CTHT_0060510, Casein kinase II subunit alpha, Chaetomium thermophilum

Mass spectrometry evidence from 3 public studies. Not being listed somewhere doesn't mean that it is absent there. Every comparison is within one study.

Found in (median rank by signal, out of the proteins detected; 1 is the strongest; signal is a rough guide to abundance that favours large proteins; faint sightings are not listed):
- cultured cells — no. 290 of 5000 (1 study)
- mycelium — no. 670 of 3700 (1 study)

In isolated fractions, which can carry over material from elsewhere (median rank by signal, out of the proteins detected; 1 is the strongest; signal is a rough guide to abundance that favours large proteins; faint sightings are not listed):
- cultured cells, high-molecular-weight SEC fractions — no. 220 of 3000 (1 study)